# MGAL_10B083291, alanine transaminase in Mytilus galloprovincialis [A0A8B6CBI6]

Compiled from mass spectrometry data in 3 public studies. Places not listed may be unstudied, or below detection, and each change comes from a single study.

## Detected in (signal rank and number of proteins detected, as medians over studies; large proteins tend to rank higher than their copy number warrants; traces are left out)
oocytes	no. 210 of 2700 (1 study)
hemocytes	no. 410 of 1100 (1 study)
gill	no. 800 of 3600 (1 study)